PF3D7_1332700, ATP-dependent RNA helicase DBP8, putative in Plasmodium falciparum

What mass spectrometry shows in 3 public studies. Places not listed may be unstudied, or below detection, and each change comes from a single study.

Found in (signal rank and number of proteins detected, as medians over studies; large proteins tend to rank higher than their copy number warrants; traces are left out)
- gametocytes	#2100 of 4300 (1 study)
- cultured cells	#2600 of 3800 (2 studies, 2300 to 2900)
- asexual blood stage (Plasmodium falciparum with Homo sapiens)	#3500 of 5900 (1 study)

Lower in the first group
- GD1 knockout vs wild type, day 5 [Plasmodium falciparum gametocytes in cultured human red blood cells]: 1.6-fold (n=5)